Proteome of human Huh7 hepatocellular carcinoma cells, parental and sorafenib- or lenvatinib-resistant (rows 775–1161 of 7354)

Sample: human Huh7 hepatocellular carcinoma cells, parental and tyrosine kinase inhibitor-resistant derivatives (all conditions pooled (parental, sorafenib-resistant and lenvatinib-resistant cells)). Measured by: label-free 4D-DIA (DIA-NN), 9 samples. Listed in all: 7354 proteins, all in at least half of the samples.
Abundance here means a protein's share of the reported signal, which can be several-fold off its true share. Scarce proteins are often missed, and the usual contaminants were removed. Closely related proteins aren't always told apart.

MYBBP1A [Q9BQG0]; 0.028%
API5 [Q9BZZ5]; 0.028%
GPX1 [P07203]; 0.028%
LIMA1 [Q9UHB6]; 0.028%
MCFD2 [Q8NI22]; 0.028%
FABP1 [P07148]; 0.028%
RBM8A [Q9Y5S9]; 0.028%
SCAMP3 [O14828]; 0.028%
HADH [Q16836]; 0.028%
RBM22 [Q9NW64]; 0.028%
NDUFAF3 [Q9BU61]; 0.028%
PHGDH [O43175]; 0.028%
CYB5R1 [Q9UHQ9]; 0.028%
DPY30 [Q9C005]; 0.028%
UBE2I [P63279]; 0.028%
IARS2 [Q9NSE4]; 0.028%
MRPL3 [P09001]; 0.028%
RAB3B [P20337]; 0.028%
DIABLO [Q9NR28]; 0.028%
SEC63 [Q9UGP8]; 0.028%
HCCS [P53701]; 0.028%
NSF [P46459]; 0.028%
CYP51A1 [Q16850]; 0.028%
ADPGK [Q9BRR6]; 0.028%
CCT5 [P48643]; 0.028%
UMPS [P11172]; 0.028%
UFL1 [O94874]; 0.027%
DPM3 [Q9P2X0]; 0.027%
EIF1AX [P47813]; 0.027%
CPT1A [P50416]; 0.027%
CYB5A [P00167]; 0.027%
RPS27L [Q71UM5]; 0.027%
TSFM [P43897]; 0.027%
PLIN3 [O60664]; 0.027%
MMP14 [P50281]; 0.027%
QKI [Q96PU8]; 0.027%
ARHGDIA [P52565]; 0.027%
CALD1 [Q05682]; 0.027%
NUCB2 [P80303]; 0.027%
FN1 [P02751]; 0.027%
EPB41L2 [O43491]; 0.027%
MAGT1 [Q9H0U3]; 0.027%
FIP1L1 [Q6UN15]; 0.027%
SLIRP [Q9GZT3]; 0.027%
HMGA1 [P17096]; 0.027%
ME2 [P23368]; 0.027%
AIMP2 [Q13155]; 0.027%
YBX3 [P16989]; 0.027%
MPC2 [O95563]; 0.027%
MTCH1 [Q9NZJ7]; 0.027%
DNAJA3 [Q96EY1]; 0.027%
TM9SF3 [Q9HD45]; 0.027%
BAG2 [O95816]; 0.027%
COX6B1 [P14854]; 0.027%
AGMAT [Q9BSE5]; 0.027%
EPRS1 [P07814]; 0.027%
MRPL46 [Q9H2W6]; 0.027%
SEC22B [O75396]; 0.027%
HINT2 [Q9BX68]; 0.026%
ACTR2 [P61160]; 0.026%
EIF3E [P60228]; 0.026%
DKC1 [O60832]; 0.026%
ITGAV [P06756]; 0.026%
NNT [Q13423]; 0.026%
SACM1L [Q9NTJ5]; 0.026%
PRKD2 [Q9BZL6]; 0.026%
MRPL58 [Q14197]; 0.026%
CLTB [P09497]; 0.026%
PTPN1 [P18031]; 0.026%
ERGIC1 [Q969X5]; 0.026%
SERBP1 [Q8NC51]; 0.026%
BCAT2 [O15382]; 0.026%
ZNF326 [Q5BKZ1]; 0.026%
UQCRH [P07919]; 0.026%
TMEM123 [Q8N131]; 0.026%
CAMK2D [Q13557]; 0.026%
S100A6 [P06703]; 0.026%
FAM136A [Q96C01]; 0.026%
POLA2 [Q14181]; 0.026%
DPM1 [O60762]; 0.026%
TIMM23 [O14925]; 0.026%
TMEM205 [Q6UW68]; 0.026%
JAGN1 [Q8N5M9]; 0.026%
PDLIM1 [O00151]; 0.026%
TOMM22 [Q9NS69]; 0.026%
LACTB2 [Q53H82]; 0.026%
NPTN [Q9Y639]; 0.026%
RRP15 [Q9Y3B9]; 0.026%
SF1 [A0A7P0T9U7]; 0.026%
MRPS31 [Q92665]; 0.026%
P4HA2 [O15460]; 0.026%
CHCHD4 [Q8N4Q1]; 0.026%
MAN1A1 [P33908]; 0.026%
CSTF2T [Q9H0L4]; 0.026%
MRPL22 [Q9NWU5]; 0.025%
SENP2 [Q9HC62]; 0.025%
NDUFS3 [O75489]; 0.025%
CIRBP [Q14011]; 0.025%
MTHFD1 [P11586]; 0.025%
RPL12 [P30050]; 0.025%
SMARCC1 [Q92922]; 0.025%
TOR1AIP1 [Q5JTV8]; 0.025%
NDUFA4 [O00483]; 0.025%
RAB21 [Q9UL25]; 0.025%
NUP214 [P35658]; 0.025%
ALDH7A1 [P49419]; 0.025%
TALDO1 [P37837]; 0.025%
PNPT1 [Q8TCS8]; 0.025%
TMEM109 [Q9BVC6]; 0.025%
NUP35 [Q8NFH5]; 0.025%
ABLIM1 [O14639]; 0.025%
SEPTIN7 [Q16181]; 0.025%
DBI [P07108]; 0.025%
RTN4 [Q9NQC3]; 0.025%
PSMC5 [P62195]; 0.025%
FEN1 [P39748]; 0.025%
YME1L1 [Q96TA2]; 0.025%
NUP98 [P52948]; 0.025%
LPCAT3 [Q6P1A2]; 0.025%
RRS1 [Q15050]; 0.025%
ATP6V0D1 [P61421]; 0.025%
PVR [P15151]; 0.025%
PSMC1 [P62191]; 0.025%
GAR1 [Q9NY12]; 0.025%
FAM162A [Q96A26]; 0.025%
PSMB5 [P28074]; 0.025%
FDPS [P14324]; 0.025%
IGF2R [P11717]; 0.025%
SLC39A14 [Q15043]; 0.025%
EIF3B [P55884]; 0.025%
TOMM5 [Q8N4H5]; 0.024%
GARS1 [P41250]; 0.024%
ABHD12 [Q8N2K0]; 0.024%
CAV1 [Q03135]; 0.024%
DDX18 [Q9NVP1]; 0.024%
MRPS28 [Q9Y2Q9]; 0.024%
PNN [Q9H307]; 0.024%
MRPS7 [Q9Y2R9]; 0.024%
FTSJ3 [Q8IY81]; 0.024%
DDX1 [Q92499]; 0.024%
PGD [P52209]; 0.024%
PSMB6 [P28072]; 0.024%
CD9 [P21926]; 0.024%
CAP1 [Q01518]; 0.024%
PSMD6 [Q15008]; 0.024%
HSPB1 [P04792]; 0.024%
ACADS [P16219]; 0.024%
PYGB [P11216]; 0.024%
NDUFV2 [P19404]; 0.024%
MRPL40 [Q9NQ50]; 0.024%
LIN28B [Q6ZN17]; 0.024%
RTCB [Q9Y3I0]; 0.024%
MARS1 [P56192]; 0.024%
RBM4 [Q9BWF3]; 0.024%
P4HA1 [P13674]; 0.024%
EXOSC6 [Q5RKV6]; 0.024%
SUB1 [P53999]; 0.024%
WBP11 [Q9Y2W2]; 0.024%
SDF4 [Q9BRK5]; 0.024%
HMGN2 [P05204]; 0.024%
FXR1 [P51114]; 0.024%
MTHFD1L [Q6UB35]; 0.024%
UBA1 [P22314]; 0.024%
GLG1 [Q92896]; 0.024%
MARCKSL1 [P49006]; 0.024%
DDRGK1 [Q96HY6]; 0.024%
NCEH1 [Q6PIU2]; 0.024%
GDI2 [P50395]; 0.024%
GOLGA2 [Q08379]; 0.024%
HTATIP2 [Q9BUP3]; 0.024%
PPP2R1A [P30153]; 0.024%
CKB [P12277]; 0.024%
VKORC1L1 [A0A3B3ISV4]; 0.024%
STBD1 [O95210]; 0.024%
SCAMP2 [O15127]; 0.024%
NFS1 [Q9Y697]; 0.023%
CEMIP2 [Q9UHN6]; 0.023%
SNRNP40 [Q96DI7]; 0.023%
RAB5B [P61020]; 0.023%
WDR1 [O75083]; 0.023%
HTT [P42858]; 0.023%
PQBP1 [O60828]; 0.023%
SLC4A2 [P04920]; 0.023%
DEK [P35659]; 0.023%
MRPL39 [Q9NYK5]; 0.023%
TMOD3 [Q9NYL9]; 0.023%
G6PD [P11413]; 0.023%
GOLT1B [Q9Y3E0]; 0.023%
ABCF1 [Q8NE71]; 0.023%
RP2 [O75695]; 0.023%
FABP5 [Q01469]; 0.023%
NUP133 [Q8WUM0]; 0.023%
USO1 [O60763]; 0.023%
FIS1 [Q9Y3D6]; 0.023%
ABHD10 [Q9NUJ1]; 0.023%
EPHA2 [P29317]; 0.023%
TAGLN2 [P37802]; 0.023%
H2AC21 [Q8IUE6]; 0.023%
NARS1 [O43776]; 0.023%
AHCYL1 [O43865]; 0.023%
TCOF1 [Q13428]; 0.023%
RHOT2 [Q8IXI1]; 0.023%
SUGP2 [Q8IX01]; 0.023%
ARL6IP1 [Q15041]; 0.023%
CXADR [P78310]; 0.023%
PSME1 [Q06323]; 0.023%
GSTP1 [P09211]; 0.023%
SCARB2 [Q14108]; 0.023%
RAB11FIP1 [Q6WKZ4]; 0.023%
LSM8 [O95777]; 0.023%
S100A13 [Q99584]; 0.023%
MAVS [Q7Z434]; 0.023%
MTHFD2 [P13995]; 0.023%
H2AZ1/H2AZ2 [P0C0S5]; 0.023%
RARS1 [P54136]; 0.023%
TJP2 [Q9UDY2]; 0.023%
PSMB4 [P28070]; 0.023%
CAVIN1 [Q6NZI2]; 0.023%
GADD45GIP1 [Q8TAE8]; 0.023%
MTX2 [O75431]; 0.023%
CAPRIN1 [Q14444]; 0.023%
RALA [P11233]; 0.023%
DARS1 [P14868]; 0.023%
ZMPSTE24 [O75844]; 0.023%
MRPL41 [Q8IXM3]; 0.023%
NPM3 [O75607]; 0.022%
KTN1 [Q86UP2]; 0.022%
ELOVL5 [Q9NYP7]; 0.022%
FGF2 [P09038]; 0.022%
FADS2 [O95864]; 0.022%
EIF3A [Q14152]; 0.022%
SUCLG2 [Q96I99]; 0.022%
PSMD13 [Q9UNM6]; 0.022%
SDF2L1 [Q9HCN8]; 0.022%
RPF2 [Q9H7B2]; 0.022%
PELP1 [Q8IZL8]; 0.022%
SRSF11 [Q05519]; 0.022%
AP1M1 [Q9BXS5]; 0.022%
ALG2 [Q9H553]; 0.022%
EIF3G [O75821]; 0.022%
MRPL9 [Q9BYD2]; 0.022%
PSMC6 [P62333]; 0.022%
MCM7 [P33993]; 0.022%
RRP12 [Q5JTH9]; 0.022%
MYO1D [O94832]; 0.022%
XRN2 [Q9H0D6]; 0.022%
ARPC2 [O15144]; 0.022%
BCL2L13 [Q9BXK5]; 0.022%
SLC25A20 [O43772]; 0.022%
LRPAP1 [P30533]; 0.022%
MTX1 [Q13505]; 0.022%
HDLBP [Q00341]; 0.022%
ATP6V1G1 [O75348]; 0.022%
CDC42 [P60953]; 0.022%
IDH3G [P51553]; 0.022%
PSMD1 [Q99460]; 0.022%
SPCS3 [P61009]; 0.022%
SH3BGRL3 [Q9H299]; 0.022%
PPIF [P30405]; 0.022%
HACL1 [Q9UJ83]; 0.022%
ATP2B1 [P20020]; 0.022%
PTMA [P06454]; 0.022%
MRPS9 [P82933]; 0.022%
CMC2 [Q9NRP2]; 0.022%
RBM25 [P49756]; 0.022%
ADGRG6 [Q86SQ4]; 0.022%
HMGCL [P35914]; 0.022%
STXBP2 [Q15833]; 0.022%
ADAM9 [Q13443]; 0.022%
MRPS18B [Q9Y676]; 0.022%
GNAS [P63092]; 0.022%
HSPA4 [P34932]; 0.022%
ATAD1 [Q8NBU5]; 0.022%
CSNK2B [P67870]; 0.022%
OLA1 [Q9NTK5]; 0.022%
NUP155 [O75694]; 0.022%
PSMA1 [P25786]; 0.022%
COX17 [Q14061]; 0.022%
RBM28 [Q9NW13]; 0.022%
DNAJA1 [P31689]; 0.022%
EIF2S2 [P20042]; 0.021%
RAB10 [P61026]; 0.021%
GOSR2 [O14653]; 0.021%
SNW1 [Q13573]; 0.021%
KPNA2 [P52292]; 0.021%
ILVBL [A1L0T0]; 0.021%
MIX23 [Q4VC31]; 0.021%
EIF4H [Q15056]; 0.021%
VAMP5 [O95183]; 0.021%
CYP2J2 [P51589]; 0.021%
ATL2 [Q8NHH9]; 0.021%
RANGAP1 [P46060]; 0.021%
NLE1 [Q9NVX2]; 0.021%
PPIL1 [Q9Y3C6]; 0.021%
LGALS1 [P09382]; 0.021%
FKBP4 [Q02790]; 0.021%
AGT [P01019]; 0.021%
PWP2 [Q15269]; 0.021%
GNAI3 [P08754]; 0.021%
TPT1 [P13693]; 0.021%
SLC30A1 [Q9Y6M5]; 0.021%
RAB5A [P20339]; 0.021%
SCO2 [O43819]; 0.021%
HIBADH [P31937]; 0.021%
ADD1 [P35611]; 0.021%
COX20 [Q5RI15]; 0.021%
PWP1 [Q13610]; 0.021%
LAD1 [O00515]; 0.021%
HMGCS1 [Q01581]; 0.021%
DDX47 [Q9H0S4]; 0.021%
TMEM106B [Q9NUM4]; 0.021%
PSMD11 [O00231]; 0.021%
BRIX1 [Q8TDN6]; 0.021%
POLR2C [P19387]; 0.021%
NFU1 [Q9UMS0]; 0.021%
PSMA3 [P25788]; 0.021%
EZR [P15311]; 0.021%
PLS3 [P13797]; 0.021%
MAK16 [Q9BXY0]; 0.021%
C1QB [P02746]; 0.021%
NQO1 [P15559]; 0.021%
AKAP1 [Q92667]; 0.021%
NUP205 [Q92621]; 0.021%
AGPAT2 [O15120]; 0.021%
PSMD12 [O00232]; 0.021%
PPA1 [Q15181]; 0.021%
TOR1AIP2 [Q8NFQ8]; 0.021%
ASGR1 [P07306]; 0.021%
NDUFA10 [O95299]; 0.021%
TPM3 [A0A087WWU8]; 0.021%
PSMD14 [O00487]; 0.021%
SRP68 [Q9UHB9]; 0.021%
CLCC1 [Q96S66]; 0.021%
SARS2 [Q9NP81]; 0.021%
MRPS12 [O15235]; 0.02%
TIAL1 [Q01085]; 0.02%
PRPF31 [Q8WWY3]; 0.02%
GPX4 [P36969]; 0.02%
CHMP4B [Q9H444]; 0.02%
TM9SF4 [Q92544]; 0.02%
TPD52L2 [O43399]; 0.02%
EIF3CL/EIF3C [B5ME19]; 0.02%
UTP3 [Q9NQZ2]; 0.02%
SLC25A11 [Q02978]; 0.02%
CLINT1 [Q14677]; 0.02%
FDFT1 [P37268]; 0.02%
WDR12 [Q9GZL7]; 0.02%
GLDC [P23378]; 0.02%
LUC7L2 [Q9Y383]; 0.02%
DLAT [P10515]; 0.02%
MMUT [P22033]; 0.02%
RRP9 [O43818]; 0.02%
BCKDHA [P12694]; 0.02%
RAB27A [P51159]; 0.02%
ESF1 [Q9H501]; 0.02%
PES1 [O00541]; 0.02%
SLC30A7 [Q8NEW0]; 0.02%
PDCD6IP [Q8WUM4]; 0.02%
EIF5A [P63241]; 0.02%
SF3B6 [Q9Y3B4]; 0.02%
DDB1 [Q16531]; 0.02%
SLC35F6 [Q8N357]; 0.02%
MCM2 [P49736]; 0.02%
DNAJC11 [Q9NVH1]; 0.02%
ACSF2 [Q96CM8]; 0.02%
P3H1 [Q32P28]; 0.02%
TIMM22 [Q9Y584]; 0.02%
NUP54 [Q7Z3B4]; 0.02%
BOP1 [Q14137]; 0.02%
HMOX2 [P30519]; 0.02%
SERINC1 [Q9NRX5]; 0.02%
NIPSNAP2 [O75323]; 0.02%
ATP6V1B2 [P21281]; 0.02%
SEC16A [A0A8I5KPG1]; 0.02%
TKT [P29401]; 0.02%
SMIM20 [Q8N5G0]; 0.02%
SPRYD4 [Q8WW59]; 0.02%
LARP1 [Q6PKG0]; 0.02%
NIPSNAP3A [Q9UFN0]; 0.02%
DDX46 [A0A0C4DG89]; 0.02%
KIF11 [P52732]; 0.02%
GPI [P06744]; 0.02%
MYO1C [O00159]; 0.02%
EIF3J [O75822]; 0.02%
NDUFB5 [O43674]; 0.02%
MTARC2 [Q969Z3]; 0.02%
SUCLA2 [Q9P2R7]; 0.02%